# GRS1 glycine--tRNA ligase, Candida albicans

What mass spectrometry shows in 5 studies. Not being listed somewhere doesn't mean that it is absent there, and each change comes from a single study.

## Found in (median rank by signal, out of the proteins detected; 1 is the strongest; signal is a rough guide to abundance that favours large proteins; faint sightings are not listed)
- cultured cells — #220 of 3600 (3 studies, 170 to 320)
- bone marrow-derived macrophages (Mus musculus with Candida albicans) — #1000 of 9300 (1 study)

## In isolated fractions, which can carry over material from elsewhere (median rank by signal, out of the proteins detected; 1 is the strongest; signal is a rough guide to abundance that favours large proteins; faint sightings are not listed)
- cultured cells, mitochondria — #370 of 2000 (1 study)